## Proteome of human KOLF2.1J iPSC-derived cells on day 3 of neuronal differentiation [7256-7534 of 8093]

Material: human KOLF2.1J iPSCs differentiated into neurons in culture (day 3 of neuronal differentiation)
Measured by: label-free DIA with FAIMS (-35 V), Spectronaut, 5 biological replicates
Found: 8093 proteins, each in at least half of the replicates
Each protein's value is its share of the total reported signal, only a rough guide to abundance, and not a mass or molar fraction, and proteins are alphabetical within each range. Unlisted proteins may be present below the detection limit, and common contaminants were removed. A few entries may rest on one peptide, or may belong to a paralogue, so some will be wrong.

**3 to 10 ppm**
Phospholipid-transporting ATPase ABCA3 (ABCA3)
Ankyrin repeat- and BTB/POZ domain-containing protein 3 (ABTB3)
A disintegrin and metalloproteinase with thrombospondin motifs 16 (ADAMTS16/ADAMTS18)
Adenylate cyclase type 3 (ADCY3)
Adenylate cyclase type 9 (ADCY9)
Adhesion G protein-coupled receptor A3 (ADGRA3)
Adipocyte enhancer-binding protein 1 (AEBP1)
AFG1-like ATPase (AFG1L)
Aftiphilin (AFTPH)
Arf-GAP domain and FG repeat-containing protein 2 (AGFG2)
1-acyl-sn-glycerol-3-phosphate acyltransferase alpha (AGPAT1)
Akirin-2 (AKIRIN2)
5-aminolevulinate synthase, non-specific, mitochondrial (ALAS1)
APC membrane recruitment protein 1 (AMER1)
Angiomotin-like protein 1 (AMOTL1)
Ankyrin repeat domain-containing protein 27 (ANKRD27)
Anoctamin-8 (ANO8)
Anosmin-1 (ANOS1)
AP-1 complex-associated regulatory protein (AP1AR)
AP-3 complex subunit sigma-2 (AP3S2)
Amyloid beta precursor protein binding family B member 2 (APBB2)
Arf-GAP with Rho-GAP domain, ANK repeat and PH domain-containing protein 3 (ARAP3)
Rho GTPase-activating protein 39 (ARHGAP39)
Rho GTPase-activating protein 8 (ARHGAP8)
AT-rich interactive domain-containing protein 4A (ARID4A)
ADP-ribosylation factor-like protein 4C (ARL4C)
Ankyrin repeat and SOCS box protein 1 (ASB1)
Astrotactin-1 (ASTN1)
Astrotactin-2 (ASTN2)
Probable phospholipid-transporting ATPase IIA (ATP9A)
Transcription regulator protein BACH2 (BACH2)
Branched-chain alpha-ketoacid dehydrogenase kinase (BCKDK)
BET1-like protein (BET1L)
Bridge-like lipid transfer protein family member 1 (BLTP1)
Bridge-like lipid transfer protein family member 2 (BLTP2)
Biorientation of chromosomes in cell division protein 1 (BOD1)
Protein bassoon (BSN)
Protein C1orf43 (C1orf43)
C2 domain-containing protein 2 (C2CD2)
C2 calcium-dependent domain-containing protein 4C (C2CD4C)
Voltage-dependent L-type calcium channel subunit beta-1 (CACNB1)
Calcium/calmodulin-dependent protein kinase kinase 2 (CAMKK2)
Calpain-15 (CAPN15)
Capping protein, Arp2/3 and myosin-I linker protein 2 (CARMIL2)
Caskin-1 (CASKIN1)
Coiled-coil domain-containing protein 177 (CCDC177)
Coiled-coil domain-containing protein 8 (CCDC8)
G2/mitotic-specific cyclin-B1 (CCNB1)
Cyclin-D1-binding protein 1 (CCNDBP1)
Cadherin-1 (CDH1)
Cyclin-dependent kinase 14 (CDK14)
Chromodomain Y-like protein 2 (CDYL2)
Centromere protein N (CENPN)
Centrosomal protein of 112 kDa (CEP112)
Centrosomal protein of 120 kDa (CEP120)
Centrosome-associated protein CEP250 (CEP250)
Cingulin-like protein 1 (CGNL1)
Consortin (CNST)
Centrosomal P4.1-associated protein (CPAP)
Copine-8 (CPNE8)
Chondroitin sulfate N-acetylgalactosaminyltransferase 2 (CSGALNACT2)
Centriolar satellite-associated tubulin polyglutamylase complex regulator 1 (CSTPP1)
Alpha-catulin (CTNNAL1)
Pro-cathepsin H (CTSH)
Ubiquitin carboxyl-terminal hydrolase CYLD (CYLD)
Disabled homolog 1 (DAB1)
Death domain-associated protein 6 (DAXX)
DET1- and DDB1-associated protein 1 (DDA1)
Diacylglycerol kinase epsilon (DGKE)
Disks large-associated protein 3 (DLGAP3)
Dynein axonemal heavy chain 1 (DNAH1)
DnaJ homolog subfamily C member 18 (DNAJC18)
Deoxyribonuclease-2-alpha (DNASE2)
Protein DOP1A (DOP1A)
Dipeptidyl peptidase 8 (DPP8)
Cytoplasmic dynein 2 intermediate chain 2 (DYNC2I2)
Dynein light chain Tctex-type 3 (DYNLT3)
Transcription factor E2F3 (E2F3)
Endothelin-converting enzyme-like 1 (ECEL1)
EGF-containing fibulin-like extracellular matrix protein 1 (EFEMP1)
Echinoderm microtubule-associated protein-like 3 (EML3)
Band 4.1-like protein 1 (EPB41L1)
Extracellular serine/threonine protein kinase FAM20C (FAM20C)
Fibulin-2 (FBLN2)
F-box/WD repeat-containing protein 11 (FBXW11)
F-BAR and double SH3 domains protein 1 (FCHSD1)
F-BAR and double SH3 domains protein 2 (FCHSD2)
Tyrosine-protein kinase Fer (FER)
G2/M phase-specific E3 ubiquitin-protein ligase (G2E3)
Polypeptide N-acetylgalactosaminyltransferase 17 (GALNT17)
Erythroid transcription factor (GATA1/GATA2)
Glutamyl-tRNA(Gln) amidotransferase subunit B, mitochondrial (GATB)
Geranylgeranyl pyrophosphate synthase (GGPS1)
Zinc finger protein GLI2 (GLI2)
G-protein coupled receptor family C group 5 member C (GPRC5C)
General transcription factor 3C polypeptide 6 (GTF3C6)
E3 ISG15--protein ligase HERC5 (HERC5)
Hexosaminidase D (HEXD)
Hyaluronan mediated motility receptor (HMMR)
Inositol polyphosphate 5-phosphatase K (INPP5K)
Insulin receptor (INSR)
Inositol hexakisphosphate kinase 1 (IP6K1)
Inositol polyphosphate multikinase (IPMK)
Integrin alpha-2 (ITGA2)
Integrin alpha-3 (ITGA3)
Inositol 1,4,5-trisphosphate-gated calcium channel ITPR3 (ITPR3)
Protein jagged-1 (JAG1)
Junctophilin-1 (JPH1)
Jerky protein homolog-like (JRKL)
Kelch repeat and BTB domain-containing protein 11 (KBTBD11)
Kelch repeat and BTB domain-containing protein 8 (KBTBD8)
BTB/POZ domain-containing protein KCTD14 (KCTD14)
BTB/POZ domain-containing protein KCTD21 (KCTD21)
BTB/POZ domain-containing protein KCTD7 (KCTD7)
Dyslexia-associated protein KIAA0319-like protein (KIAA0319L)
Kinesin-like protein KIF7 (KIF7)
Kelch domain-containing protein 3 (KLHDC3)
Kelch-like protein 5 (KLHL5)
Trans-3-hydroxy-L-proline dehydratase (L3HYPDH)
LIM/homeobox protein Lhx5 (LHX5)
Serine/threonine-protein kinase LMTK2 (LMTK2)
Serine/threonine-protein kinase LMTK3 (LMTK3)
Uncharacterized protein (LOC122526780)
Leucine-rich repeat, immunoglobulin-like domain and transmembrane domain-containing protein 1 (LRIT1)
Low-density lipoprotein receptor-related protein 12 (LRP12)
Low-density lipoprotein receptor-related protein 8 (LRP8)
Leucine-rich repeat-containing protein 20 (LRRC20)
Leucine zipper putative tumor suppressor 2 (LZTS2)
Transcription factor Maf (MAF)
Membrane-associated guanylate kinase, WW and PDZ domain-containing protein 2 (MAGI2)
Glycoprotein endo-alpha-1,2-mannosidase-like protein (MANEAL)
Meiosis regulator and mRNA stability factor 1 (MARF1)
NADP-dependent malic enzyme, mitochondrial (ME3)
Mediator of RNA polymerase II transcription subunit 22 (MED22)
Myocyte-specific enhancer factor 2A (MEF2A)
Maternal embryonic leucine zipper kinase (MELK)
Beta-1,3-N-acetylglucosaminyltransferase manic fringe (MFNG)
Protein AF-10 (MLLT10)
Matrix metalloproteinase-16 (MMP16)
Large ribosomal subunit protein mL50 (MRPL50)
Myb/SANT-like DNA-binding domain-containing protein 4 (MSANTD4)
Myb-related protein B (MYBL2)
N-myc proto-oncogene protein (MYCN)
Myosin regulatory light polypeptide 9 (MYL9)
Unconventional myosin-XIX (MYO19)
Unconventional myosin-Vb (MYO5B)
N-alpha-acetyltransferase 80 (NAA80)
N-acylethanolamine-hydrolyzing acid amidase (NAAA)
Neuron navigator 2 (NAV2)
Neurobeachin-like protein 2 (NBEAL2)
Condensin-2 complex subunit H2 (NCAPH2)
Nuclear receptor coactivator 4 (NCOA4)
Neuronal growth regulator 1 (NEGR1)
Nexilin (NEXN)
Nucleoside diphosphate kinase 6 (NME6)
Nitric oxide synthase 3 (NOS3)
Protein NPAT (NPAT)
Neurexin-1 (NRXN1)
FMR1-interacting protein NUFIP1 (NUFIP1)
Oxysterol-binding protein-related protein 10 (OSBPL10)
Serine/threonine-protein kinase PAK 3 (PAK3)
Partner and localizer of BRCA2 (PALB2)
Polycomb group RING finger protein 6 (PCGF6)
Protein piccolo (PCLO)
Proprotein convertase subtilisin/kexin type 5 (PCSK5)
Myomegalin (PDE4DIP)
Period circadian protein homolog 1 (PER1)
Phosphatase and actin regulator 2 (PHACTR2)
GPI alpha-1,2-mannosyltransferase 3 (PIGB)
Phosphatidylinositol 4,5-bisphosphate 3-kinase catalytic subunit delta isoform (PIK3CD)
Membrane-associated phosphatidylinositol transfer protein 2 (PITPNM2)
Homeobox protein PKNOX1 (PKNOX1)
Lysosomal phospholipase A and acyltransferase (PLA2G15)
Zinc finger protein PLAG1 (PLAG1/PLAGL2)
Inactive phospholipase C-like protein 1 (PLCL1)
PI-PLC X domain-containing protein 2 (PLCXD2)
Phospholipid phosphatase-related protein type 2 (PLPPR2)
POU domain, class 4, transcription factor 1 (POU4F1)
Periplakin (PPL)
RelA-associated inhibitor (PPP1R13L)
Protein phosphatase 1 regulatory subunit 15B (PPP1R15B)
Neurabin-1 (PPP1R9A)
Protein phosphatase PTC7 homolog (PPTC7)
PR domain zinc finger protein 15 (PRDM15)
Protein kinase C alpha type (PRKCA)
Protein arginine N-methyltransferase 8 (PRMT8)
Protein tyrosine phosphatase domain-containing protein 1 (PTPDC1)
Glycogen phosphorylase, muscle form (PYGM)
Rab11 family-interacting protein 5 (RAB11FIP5)
RAD51-associated protein 1 (RAD51AP1)
DNA repair protein RAD51 homolog 3 (RAD51C)
DNA repair and recombination protein RAD54-like (RAD54L)
Ras-associating and dilute domain-containing protein (RADIL)
Ribokinase (RBKS)
Retinoblastoma-like protein 1 (RBL1)
RCC1 and BTB domain-containing protein 1 (RCBTB1)
RalBP1-associated Eps domain-containing protein 2 (REPS2)
RANBP2-like and GRIP domain-containing protein 1 (RGPD1/RGPD2)
Regulating synaptic membrane exocytosis protein 1 (RIMS1)
2-5A-dependent ribonuclease (RNASEL)
E3 ubiquitin-protein ligase RNF10 (RNF10)
E3 ubiquitin-protein ligase RNF126 (RNF126)
RUN and FYVE domain-containing protein 2 (RUFY2)
Store-operated calcium entry-associated regulatory factor (SARAF)
Spindle assembly abnormal protein 6 homolog (SASS6)
DNA-binding protein SATB1 (SATB1)
Scavenger receptor class B member 1 (SCARB1)
Sodium channel and clathrin linker 1 (SCLT1)
Semaphorin-4D (SEMA4D)
Semaphorin-4G (SEMA4G)
Sentrin-specific protease 5 (SENP5)
SH2 domain-containing protein 4A (SH2D4A)
Nucleotide exchange factor SIL1 (SIL1)
Signal-induced proliferation-associated 1-like protein 1 (SIPA1L1)
Solute carrier family 26 member 6 (SLC26A6)
High affinity copper uptake protein 1 (SLC31A1)
Metal cation symporter ZIP14 (SLC39A14)
SLIT and NTRK-like protein 5 (SLITRK5)
Sorting nexin-13 (SNX13)
Spermatogenesis-associated protein 20 (SPATA20)
Spectrin beta chain, non-erythrocytic 4 (SPTBN4)
START domain-containing protein 10 (STARD10)
Striatin-interacting protein 2 (STRIP2)
Small VCP/p97-interacting protein (SVIP)
Synapsin-2 (SYN2)
TATA box-binding protein-associated factor RNA polymerase I subunit A (TAF1A)
Transmembrane anterior posterior transformation protein 1 homolog (TAPT1)
Deoxyribonuclease TATDN3 (TATDN3)
TBC1 domain family member 1 (TBC1D1)
TBC1 domain family member 12 (TBC1D12)
TBL3
Tectonic-3 (TCTN3)
Testin (TES)
THAP domain-containing protein 11 (THAP11)
Protein THEM6 (THEM6)
Treslin (TICRR)
Metalloproteinase inhibitor 3 (TIMP3)
Transmembrane BAX inhibitor motif containing 6 (TMBIM6)
Transmembrane protein 51 (TMEM51)
Tumor necrosis factor alpha-induced protein 8 (TNFAIP8)
Tumor necrosis factor receptor superfamily member 19 (TNFRSF19)
Poly [ADP-ribose] polymerase tankyrase-1 (TNKS)
Trinucleotide repeat-containing gene 6A protein (TNRC6A)
TNF receptor-associated factor 5 (TRAF5)
Transcriptional-regulating factor 1 (TRERF1)
Transient receptor potential cation channel subfamily V member 2 (TRPV2)
Testis-specific Y-encoded-like protein 4 (TSPYL4)
E3 ubiquitin-protein ligase TTC3 (TTC3)
Ubiquitin-protein ligase E3B (UBE3B)
Netrin receptor UNC5B (UNC5B)
Unk like zinc finger (UNKL)
Uracil phosphoribosyltransferase homolog (UPRT)
Ubiquitin carboxyl-terminal hydrolase 12 (USP12)
Ubiquitin carboxyl-terminal hydrolase 36 (USP36)
USP6 N-terminal-like protein (USP6NL)
Actin-binding protein WASF3 (WASF3)
Xin actin-binding repeat-containing protein 1 (XIRP1)
Transcriptional coactivator YAP1 (YAP1)
Protein YIPF6 (YIPF6)
Zinc finger and BTB domain-containing protein 16 (ZBTB16)
Zinc finger and BTB domain-containing protein 3 (ZBTB3)
Zinc finger CCCH domain-containing protein 10 (ZC3H10)
Zinc finger CCCH domain-containing protein 3 (ZC3H3)
Palmitoyltransferase ZDHHC6 (ZDHHC6)
Protein zer-1 homolog (ZER1)
Zinc finger protein with KRAB and SCAN domains 2 (ZKSCAN2)
Zinc finger MYM-type protein 6 (ZMYM6)
Zinc finger protein 114 (ZNF114)
Zinc finger protein 14 (ZNF14)
Zinc finger protein 143 (ZNF143)
Zinc finger protein 335 (ZNF335)
Zinc finger protein 490 (ZNF490)
Zinc finger protein 589 (ZNF589)
Zinc finger protein 655 (ZNF655)
Zinc finger protein 777 (ZNF777)
Zinc finger protein 813 (ZNF813)
Zinc finger protein 850 (ZNF850)
Zinc finger protein 875 (ZNF875)
Outer kinetochore KNL1 complex subunit ZWINT (ZWINT)